Oryza sativa Os05g0531200 – Os05g0531200 protein [Q6I5I2]

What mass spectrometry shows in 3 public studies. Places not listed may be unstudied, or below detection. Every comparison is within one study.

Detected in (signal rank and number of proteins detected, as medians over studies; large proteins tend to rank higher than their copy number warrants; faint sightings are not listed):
• cultured cells [no. 620 of 1900 (1 study)]
• seed [no. 2200 of 6000 (1 study)]

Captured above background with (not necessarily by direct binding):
• pull-down from GPX1-overexpressing line vs wild type [pull-downs from native extracts of 2-week-old rice seedlings]: 7.8× (n=3)